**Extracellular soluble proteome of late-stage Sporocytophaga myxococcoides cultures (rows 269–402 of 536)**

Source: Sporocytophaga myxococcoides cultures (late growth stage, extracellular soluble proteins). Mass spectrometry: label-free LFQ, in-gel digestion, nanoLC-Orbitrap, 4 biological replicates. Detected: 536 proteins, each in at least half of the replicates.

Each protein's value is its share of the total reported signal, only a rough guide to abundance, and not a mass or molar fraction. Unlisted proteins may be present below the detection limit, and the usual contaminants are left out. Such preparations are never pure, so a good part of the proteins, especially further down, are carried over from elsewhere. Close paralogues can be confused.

{"rank": 269, "gene": "MYP_1258", "protein id": "A0A098LAT0", "protein name": "ornithine aminotransferase", "share (ppm)": 340, "detected in": "4/4"}
{"rank": 270, "gene": "aroA", "protein id": "A0A098LCK4", "protein name": "3-phosphoshikimate 1-carboxyvinyltransferase", "share (ppm)": 340, "detected in": "3/4"}
{"rank": 271, "gene": "MYP_1676", "protein id": "A0A098LE54", "protein name": "Leucine-rich repeat protein", "share (ppm)": 340, "detected in": "3/4"}
{"rank": 272, "gene": "MYP_4747", "protein id": "A0A098LMC1", "protein name": "Cytochrome c oxidase subunit 2", "share (ppm)": 330, "detected in": "4/4"}
{"rank": 273, "gene": "MYP_4817", "protein id": "A0A098LMG6", "protein name": "Cyclohexane-1-carbonyl-CoA dehydrogenase", "share (ppm)": 330, "detected in": "4/4"}
{"rank": 274, "gene": "MYP_3030", "protein id": "A0A098LFR1", "protein name": "Peptidase M3A/M3B catalytic domain-containing protein", "share (ppm)": 330, "detected in": "4/4"}
{"rank": 275, "gene": "MYP_1299", "protein id": "A0A098LAS8", "protein name": "Peptidase S41", "share (ppm)": 330, "detected in": "4/4"}
{"rank": 276, "gene": "tsf", "protein id": "A0A098L9Q7", "protein name": "Elongation factor Ts", "share (ppm)": 330, "detected in": "4/4"}
{"rank": 277, "gene": "MYP_910", "protein id": "A0A098LBF1", "protein name": "DNA repair ATPase", "share (ppm)": 320, "detected in": "3/4"}
{"rank": 278, "gene": "purH", "protein id": "A0A098LKS5", "protein name": "Bifunctional purine biosynthesis protein PurH", "share (ppm)": 320, "detected in": "3/4"}
{"rank": 279, "gene": "MYP_1315", "protein id": "A0A098LCA7", "protein name": "RNA polymerase sigma-24 factor", "share (ppm)": 320, "detected in": "3/4"}
{"rank": 280, "gene": "MYP_1073", "protein id": "A0A098LAC3", "protein name": "Uracil phosphoribosyltransferase", "share (ppm)": 320, "detected in": "4/4"}
{"rank": 281, "gene": "queA", "protein id": "A0A098L8Q8", "protein name": "S-adenosylmethionine:tRNA ribosyltransferase-isomerase", "share (ppm)": 310, "detected in": "4/4"}
{"rank": 282, "gene": "MYP_3706", "protein id": "A0A098LJA9", "protein name": "DUF5723 domain-containing protein", "share (ppm)": 310, "detected in": "4/4"}
{"rank": 283, "gene": "MYP_4326", "protein id": "A0A098LJD2", "protein name": "Phosphosulfolactate synthase", "share (ppm)": 310, "detected in": "4/4"}
{"rank": 284, "gene": "MYP_2621", "protein id": "A0A098LG29", "protein name": "Uncharacterized protein", "share (ppm)": 310, "detected in": "3/4"}
{"rank": 285, "gene": "MYP_3867", "protein id": "A0A098LJN6", "protein name": "Outer membrane protein beta-barrel domain-containing protein", "share (ppm)": 310, "detected in": "2/4"}
{"rank": 286, "gene": "MYP_4811", "protein id": "A0A098LKR4", "protein name": "Glucose-1-phosphate thymidylyltransferase", "share (ppm)": 300, "detected in": "3/4"}
{"rank": 287, "gene": "gpmI", "protein id": "A0A098LDP2", "protein name": "2,3-bisphosphoglycerate-independent phosphoglycerate mutase", "share (ppm)": 300, "detected in": "4/4"}
{"rank": 288, "gene": "rpsF", "protein id": "A0A098LG98", "protein name": "Small ribosomal subunit protein bS6", "share (ppm)": 300, "detected in": "4/4"}
{"rank": 289, "gene": "MYP_1601", "protein id": "A0A098LE28", "protein name": "Peptidase S8/S53 subtilisin kexin sedolisin", "share (ppm)": 300, "detected in": "4/4"}
{"rank": 290, "gene": "mreB", "protein id": "A0A098LKQ5", "protein name": "Cell shape-determining protein MreB", "share (ppm)": 290, "detected in": "4/4"}
{"rank": 291, "gene": "MYP_3416", "protein id": "A0A098LI93", "protein name": "Ig-like domain-containing protein", "share (ppm)": 290, "detected in": "3/4"}
{"rank": 292, "gene": "MYP_3691", "protein id": "A0A098LJ98", "protein name": "CBM-cenC domain-containing protein", "share (ppm)": 290, "detected in": "3/4"}
{"rank": 293, "gene": "hldD", "protein id": "A0A098LMS6", "protein name": "ADP-L-glycero-D-manno-heptose-6-epimerase", "share (ppm)": 290, "detected in": "4/4"}
{"rank": 294, "gene": "MYP_4569", "protein id": "A0A098LLI4", "protein name": "ATPase AAA", "share (ppm)": 280, "detected in": "4/4"}
{"rank": 295, "gene": "rpmF", "protein id": "A0A098LDE8", "protein name": "Large ribosomal subunit protein bL32", "share (ppm)": 280, "detected in": "2/4"}
{"rank": 296, "gene": "MYP_1068", "protein id": "A0A098LAB9", "protein name": "dTDP-4-dehydrorhamnose reductase", "share (ppm)": 280, "detected in": "2/4"}
{"rank": 297, "gene": "infC", "protein id": "A0A098LH38", "protein name": "Translation initiation factor IF-3", "share (ppm)": 280, "detected in": "4/4"}
{"rank": 298, "gene": "MYP_4764", "protein id": "A0A098LM13", "protein name": "Aconitate hydratase", "share (ppm)": 280, "detected in": "4/4"}
{"rank": 299, "gene": "MYP_1295", "protein id": "A0A098LC91", "protein name": "Protein involved in gliding motility RemB", "share (ppm)": 280, "detected in": "3/4"}
{"rank": 300, "gene": "MYP_1774", "protein id": "A0A098LC62", "protein name": "Uncharacterized protein", "share (ppm)": 280, "detected in": "3/4"}
{"rank": 301, "gene": "rpsM", "protein id": "A0A098LCT9", "protein name": "Small ribosomal subunit protein uS13", "share (ppm)": 280, "detected in": "4/4"}
{"rank": 302, "gene": "MYP_3134", "protein id": "A0A098LG07", "protein name": "YceI family protein", "share (ppm)": 280, "detected in": "4/4"}
{"rank": 303, "gene": "MYP_760", "protein id": "A0A098LBC1", "protein name": "Glycogen synthase, glycosyltransferase family 3 protein", "share (ppm)": 280, "detected in": "3/4"}
{"rank": 304, "gene": "metZ", "protein id": "A0A098LHP5", "protein name": "O-succinylhomoserine sulfhydrylase", "share (ppm)": 280, "detected in": "2/4"}
{"rank": 305, "gene": "MYP_2415", "protein id": "A0A098LDV7", "protein name": "TonB-dependent receptor", "share (ppm)": 280, "detected in": "3/4"}
{"rank": 306, "gene": "MYP_2145", "protein id": "A0A098LER3", "protein name": "DUF1573 domain-containing protein", "share (ppm)": 280, "detected in": "4/4"}
{"rank": 307, "gene": "guaB", "protein id": "A0A098LMN4", "protein name": "Inosine-5'-monophosphate dehydrogenase", "share (ppm)": 280, "detected in": "4/4"}
{"rank": 308, "gene": "MYP_984", "protein id": "A0A098LBI1", "protein name": "beta-N-acetylhexosaminidase", "share (ppm)": 280, "detected in": "4/4"}
{"rank": 309, "gene": "MYP_2197", "protein id": "A0A098LEW3", "protein name": "Pyridoxal phosphate biosynthesis protein", "share (ppm)": 270, "detected in": "3/4"}
{"rank": 310, "gene": "MYP_3187", "protein id": "A0A098LIG3", "protein name": "Short-chain dehydrogenase", "share (ppm)": 270, "detected in": "3/4"}
{"rank": 311, "gene": "MYP_4507", "protein id": "A0A098LLT8", "protein name": "Alpha-2-macroglobulin domain-containing protein", "share (ppm)": 270, "detected in": "4/4"}
{"rank": 312, "gene": "fabH", "protein id": "A0A098LFU6", "protein name": "Beta-ketoacyl-[acyl-carrier-protein] synthase III", "share (ppm)": 270, "detected in": "3/4"}
{"rank": 313, "gene": "MYP_4694", "protein id": "A0A098LLT9", "protein name": "8-amino-7-oxononanoate synthase", "share (ppm)": 270, "detected in": "3/4"}
{"rank": 314, "gene": "MYP_2255", "protein id": "A0A098LF03", "protein name": "D-3-phosphoglycerate dehydrogenase", "share (ppm)": 270, "detected in": "4/4"}
{"rank": 315, "gene": "pyrG", "protein id": "A0A098LF76", "protein name": "CTP synthase", "share (ppm)": 270, "detected in": "4/4"}
{"rank": 316, "gene": "atpH", "protein id": "A0A098L9S1", "protein name": "ATP synthase subunit delta", "share (ppm)": 270, "detected in": "3/4"}
{"rank": 317, "gene": "MYP_1836", "protein id": "A0A098LE86", "protein name": "Acetylornithine deacetylase", "share (ppm)": 260, "detected in": "3/4"}
{"rank": 318, "gene": "MYP_158", "protein id": "A0A098L8S2", "protein name": "PKD-like domain-containing protein", "share (ppm)": 260, "detected in": "3/4"}
{"rank": 319, "gene": "MYP_2936", "protein id": "A0A098LGV1", "protein name": "Long-chain-fatty-acid--CoA ligase", "share (ppm)": 260, "detected in": "4/4"}
{"rank": 320, "gene": "gatB", "protein id": "A0A098LEY4", "protein name": "Aspartyl/glutamyl-tRNA(Asn/Gln) amidotransferase subunit B", "share (ppm)": 260, "detected in": "3/4"}
{"rank": 321, "gene": "MYP_1124", "protein id": "A0A098LAE0", "protein name": "Rrf2 family transcriptional regulator", "share (ppm)": 260, "detected in": "4/4"}
{"rank": 322, "gene": "rpsP", "protein id": "A0A098LCZ0", "protein name": "Small ribosomal subunit protein bS16", "share (ppm)": 260, "detected in": "4/4"}
{"rank": 323, "gene": "MYP_4542", "protein id": "A0A098LLW4", "protein name": "Glycosyltransferase", "share (ppm)": 260, "detected in": "4/4"}
{"rank": 324, "gene": "lon", "protein id": "A0A098LEF4", "protein name": "Lon protease", "share (ppm)": 250, "detected in": "4/4"}
{"rank": 325, "gene": "MYP_1950", "protein id": "A0A098LE38", "protein name": "Uncharacterized protein", "share (ppm)": 250, "detected in": "4/4"}
{"rank": 326, "gene": "MYP_969", "protein id": "A0A098LBH0", "protein name": "Malic enzyme", "share (ppm)": 250, "detected in": "4/4"}
{"rank": 327, "gene": "MYP_704", "protein id": "A0A098LAL2", "protein name": "Electron transfer flavoprotein subunit beta", "share (ppm)": 250, "detected in": "3/4"}
{"rank": 328, "gene": "MYP_603", "protein id": "A0A098LAC5", "protein name": "ABC-type phosphate transporter substrate-binding component", "share (ppm)": 250, "detected in": "4/4"}
{"rank": 329, "gene": "topA", "protein id": "A0A098LAU1", "protein name": "DNA topoisomerase 1", "share (ppm)": 250, "detected in": "4/4"}
{"rank": 330, "gene": "fabV", "protein id": "A0A098LHL3", "protein name": "Enoyl-[acyl-carrier-protein] reductase [NADH]", "share (ppm)": 250, "detected in": "4/4"}
{"rank": 331, "gene": "argH", "protein id": "A0A098LAH4", "protein name": "Argininosuccinate lyase", "share (ppm)": 240, "detected in": "3/4"}
{"rank": 332, "gene": "MYP_3392", "protein id": "A0A098LJ23", "protein name": "SAM-dependent methyltransferase", "share (ppm)": 240, "detected in": "3/4"}
{"rank": 333, "gene": "thrS", "protein id": "A0A098LIH8", "protein name": "Threonine--tRNA ligase", "share (ppm)": 240, "detected in": "3/4"}
{"rank": 334, "gene": "MYP_436", "protein id": "A0A098L8M9", "protein name": "HlyD family multidrug resistance protein", "share (ppm)": 240, "detected in": "4/4"}
{"rank": 335, "gene": "MYP_3395", "protein id": "A0A098LGP6", "protein name": "Adenylosuccinate lyase", "share (ppm)": 240, "detected in": "3/4"}
{"rank": 336, "gene": "MYP_4032", "protein id": "A0A098LKG3", "protein name": "TonB family protein", "share (ppm)": 240, "detected in": "4/4"}
{"rank": 337, "gene": "nusA", "protein id": "A0A098LMG9", "protein name": "Transcription termination/antitermination protein NusA", "share (ppm)": 240, "detected in": "3/4"}
{"rank": 338, "gene": "MYP_3107", "protein id": "A0A098LIE0", "protein name": "Secretion system C-terminal sorting domain-containing protein", "share (ppm)": 240, "detected in": "2/4"}
{"rank": 339, "gene": "dnaA", "protein id": "A0A098LJ07", "protein name": "Chromosomal replication initiator protein DnaA", "share (ppm)": 240, "detected in": "2/4"}
{"rank": 340, "gene": "MYP_1192", "protein id": "A0A098LC09", "protein name": "Cystathionine beta-synthase", "share (ppm)": 230, "detected in": "4/4"}
{"rank": 341, "gene": "MYP_4775", "protein id": "A0A098LKQ2", "protein name": "Propionyl-CoA carboxylase beta chain", "share (ppm)": 230, "detected in": "4/4"}
{"rank": 342, "gene": "MYP_1641", "protein id": "A0A098LE47", "protein name": "Ribonuclease G", "share (ppm)": 230, "detected in": "4/4"}
{"rank": 343, "gene": "rplM", "protein id": "A0A098L895", "protein name": "Large ribosomal subunit protein uL13", "share (ppm)": 230, "detected in": "3/4"}
{"rank": 344, "gene": "MYP_22", "protein id": "A0A098L870", "protein name": "ABC transporter permease", "share (ppm)": 230, "detected in": "4/4"}
{"rank": 345, "gene": "rpsC", "protein id": "A0A098LAX4", "protein name": "Small ribosomal subunit protein uS3", "share (ppm)": 230, "detected in": "2/4"}
{"rank": 346, "gene": "MYP_2264", "protein id": "A0A098LDJ6", "protein name": "alanine transaminase", "share (ppm)": 230, "detected in": "3/4"}
{"rank": 347, "gene": "MYP_2252", "protein id": "A0A098LF09", "protein name": "Uncharacterized protein", "share (ppm)": 220, "detected in": "3/4"}
{"rank": 348, "gene": "gatA", "protein id": "A0A098LA36", "protein name": "Glutamyl-tRNA(Gln) amidotransferase subunit A", "share (ppm)": 220, "detected in": "4/4"}
{"rank": 349, "gene": "MYP_1136", "protein id": "A0A098LCP6", "protein name": "histidine kinase", "share (ppm)": 220, "detected in": "3/4"}
{"rank": 350, "gene": "fabZ", "protein id": "A0A098LHU7", "protein name": "Multifunctional fusion protein", "share (ppm)": 220, "detected in": "4/4"}
{"rank": 351, "gene": "MYP_250", "protein id": "A0A098L9G8", "protein name": "Outer membrane protein beta-barrel domain-containing protein", "share (ppm)": 220, "detected in": "3/4"}
{"rank": 352, "gene": "purL", "protein id": "A0A098LCX0", "protein name": "Phosphoribosylformylglycinamidine synthase", "share (ppm)": 220, "detected in": "2/4"}
{"rank": 353, "gene": "MYP_284", "protein id": "A0A098L9X6", "protein name": "Amidophosphoribosyltransferase", "share (ppm)": 220, "detected in": "3/4"}
{"rank": 354, "gene": "MYP_2868", "protein id": "A0A098LGP5", "protein name": "Uncharacterized protein", "share (ppm)": 220, "detected in": "2/4"}
{"rank": 355, "gene": "smc", "protein id": "A0A098L915", "protein name": "Chromosome partition protein Smc", "share (ppm)": 220, "detected in": "4/4"}
{"rank": 356, "gene": "recA", "protein id": "A0A098L9Q0", "protein name": "Protein RecA", "share (ppm)": 220, "detected in": "3/4"}
{"rank": 357, "gene": "rplW", "protein id": "A0A098LCC0", "protein name": "Large ribosomal subunit protein uL23", "share (ppm)": 210, "detected in": "4/4"}
{"rank": 358, "gene": "MYP_330", "protein id": "A0A098L9M9", "protein name": "starch synthase", "share (ppm)": 210, "detected in": "4/4"}
{"rank": 359, "gene": "plsX", "protein id": "A0A098LEV8", "protein name": "Phosphate acyltransferase", "share (ppm)": 210, "detected in": "4/4"}
{"rank": 360, "gene": "bshC", "protein id": "A0A098LC65", "protein name": "Putative cysteine ligase BshC", "share (ppm)": 210, "detected in": "2/4"}
{"rank": 361, "gene": "MYP_2499", "protein id": "A0A098LED1", "protein name": "Glycosyl transferase family 3 N-terminal domain-containing protein", "share (ppm)": 210, "detected in": "3/4"}
{"rank": 362, "gene": "MYP_1914", "protein id": "A0A098LCG2", "protein name": "Lipid-binding protein", "share (ppm)": 210, "detected in": "3/4"}
{"rank": 363, "gene": "MYP_967", "protein id": "A0A098LA32", "protein name": "Gliding motility-like protein", "share (ppm)": 200, "detected in": "4/4"}
{"rank": 364, "gene": "MYP_4004", "protein id": "A0A098LK00", "protein name": "Aldehyde dehydrogenase", "share (ppm)": 200, "detected in": "4/4"}
{"rank": 365, "gene": "lysS", "protein id": "A0A098LEC0", "protein name": "Lysine--tRNA ligase", "share (ppm)": 200, "detected in": "4/4"}
{"rank": 366, "gene": "MYP_1656", "protein id": "A0A098LE50", "protein name": "Outer membrane protein beta-barrel domain-containing protein", "share (ppm)": 200, "detected in": "4/4"}
{"rank": 367, "gene": "hisS", "protein id": "A0A098LA55", "protein name": "Histidine--tRNA ligase", "share (ppm)": 200, "detected in": "3/4"}
{"rank": 368, "gene": "MYP_2182", "protein id": "A0A098LEV1", "protein name": "Polysaccharide chain length determinant N-terminal domain-containing protein", "share (ppm)": 190, "detected in": "2/4"}
{"rank": 369, "gene": "MYP_34", "protein id": "A0A098L9L3", "protein name": "Aminotransferase", "share (ppm)": 190, "detected in": "2/4"}
{"rank": 370, "gene": "MYP_3180", "protein id": "A0A098LG50", "protein name": "Uncharacterized protein", "share (ppm)": 190, "detected in": "3/4"}
{"rank": 371, "gene": "MYP_2893", "protein id": "A0A098LGR9", "protein name": "Lipid/polyisoprenoid-binding YceI-like domain-containing protein", "share (ppm)": 190, "detected in": "3/4"}
{"rank": 372, "gene": "rpsR", "protein id": "A0A098LF89", "protein name": "Small ribosomal subunit protein bS18", "share (ppm)": 190, "detected in": "2/4"}
{"rank": 373, "gene": "MYP_4176", "protein id": "A0A098LIY1", "protein name": "Tetratricopeptide repeat protein", "share (ppm)": 180, "detected in": "2/4"}
{"rank": 374, "gene": "MYP_4435", "protein id": "A0A098LJQ3", "protein name": "Outer membrane efflux protein", "share (ppm)": 180, "detected in": "3/4"}
{"rank": 375, "gene": "MYP_1747", "protein id": "A0A098LDK3", "protein name": "Dipeptidyl aminopeptidase/acylaminoacyl peptidase", "share (ppm)": 180, "detected in": "4/4"}
{"rank": 376, "gene": "MYP_331", "protein id": "A0A098L8I8", "protein name": "Glycosyl hydrolase", "share (ppm)": 180, "detected in": "4/4"}
{"rank": 377, "gene": "MYP_59", "protein id": "A0A098L9N1", "protein name": "VWA domain-containing protein", "share (ppm)": 180, "detected in": "4/4"}
{"rank": 378, "gene": "MYP_2570", "protein id": "A0A098LEK4", "protein name": "Protease", "share (ppm)": 180, "detected in": "3/4"}
{"rank": 379, "gene": "gyrA", "protein id": "A0A098LJK1", "protein name": "DNA gyrase subunit A", "share (ppm)": 170, "detected in": "4/4"}
{"rank": 380, "gene": "MYP_3602", "protein id": "A0A098LJT6", "protein name": "Uncharacterized protein", "share (ppm)": 170, "detected in": "3/4"}
{"rank": 381, "gene": "MYP_10", "protein id": "A0A098L8Y3", "protein name": "Serine protease", "share (ppm)": 170, "detected in": "2/4"}
{"rank": 382, "gene": "MYP_4760", "protein id": "A0A098LKN9", "protein name": "DNA-binding protein", "share (ppm)": 170, "detected in": "3/4"}
{"rank": 383, "gene": "proS", "protein id": "A0A098LCG3", "protein name": "Proline--tRNA ligase", "share (ppm)": 170, "detected in": "3/4"}
{"rank": 384, "gene": "rny", "protein id": "A0A098L887", "protein name": "Ribonuclease Y", "share (ppm)": 170, "detected in": "3/4"}
{"rank": 385, "gene": "hisH", "protein id": "A0A098L926", "protein name": "Imidazole glycerol phosphate synthase subunit HisH", "share (ppm)": 170, "detected in": "3/4"}
{"rank": 386, "gene": "MYP_3206", "protein id": "A0A098LHS8", "protein name": "Mannan endo-1,4-beta-mannosidase", "share (ppm)": 170, "detected in": "3/4"}
{"rank": 387, "gene": "MYP_4913", "protein id": "A0A098LML5", "protein name": "acetyl-CoA C-acetyltransferase", "share (ppm)": 170, "detected in": "3/4"}
{"rank": 388, "gene": "MYP_1274", "protein id": "A0A098LAQ5", "protein name": "non-specific protein-tyrosine kinase", "share (ppm)": 160, "detected in": "3/4"}
{"rank": 389, "gene": "MYP_3075", "protein id": "A0A098LFV4", "protein name": "DUF2911 domain-containing protein", "share (ppm)": 160, "detected in": "2/4"}
{"rank": 390, "gene": "MYP_2273", "protein id": "A0A098LDM3", "protein name": "Transporter", "share (ppm)": 160, "detected in": "2/4"}
{"rank": 391, "gene": "MYP_3609", "protein id": "A0A098LHG2", "protein name": "Lactate dehydrogenase-like oxidoreductase", "share (ppm)": 160, "detected in": "2/4"}
{"rank": 392, "gene": "secE", "protein id": "A0A098LJ14", "protein name": "Protein translocase subunit SecE", "share (ppm)": 160, "detected in": "4/4"}
{"rank": 393, "gene": "MYP_4833", "protein id": "A0A098LN94", "protein name": "DUF6089 domain-containing protein", "share (ppm)": 160, "detected in": "2/4"}
{"rank": 394, "gene": "MYP_3939", "protein id": "A0A098LJP5", "protein name": "Uncharacterized protein", "share (ppm)": 150, "detected in": "3/4"}
{"rank": 395, "gene": "MYP_1144", "protein id": "A0A098LAF6", "protein name": "Outer membrane protein beta-barrel domain-containing protein", "share (ppm)": 150, "detected in": "2/4"}
{"rank": 396, "gene": "MYP_1132", "protein id": "A0A098LBW1", "protein name": "L-glutamate gamma-semialdehyde dehydrogenase", "share (ppm)": 150, "detected in": "3/4"}
{"rank": 397, "gene": "MYP_2368", "protein id": "A0A098LDV5", "protein name": "PASTA domain-containing protein", "share (ppm)": 150, "detected in": "3/4"}
{"rank": 398, "gene": "MYP_3412", "protein id": "A0A098LJ46", "protein name": "DNA-binding protein", "share (ppm)": 140, "detected in": "3/4"}
{"rank": 399, "gene": "MYP_3668", "protein id": "A0A098LJ02", "protein name": "Cation/multidrug efflux pump", "share (ppm)": 140, "detected in": "3/4"}
{"rank": 400, "gene": "MYP_4923", "protein id": "A0A098LMM0", "protein name": "Response regulator of the LytR/AlgR family", "share (ppm)": 140, "detected in": "2/4"}
{"rank": 401, "gene": "MYP_4389", "protein id": "A0A098LKX1", "protein name": "Lipoprotein", "share (ppm)": 140, "detected in": "2/4"}
{"rank": 402, "gene": "MYP_4967", "protein id": "A0A098LLA0", "protein name": "Glycoside hydrolase", "share (ppm)": 140, "detected in": "3/4"}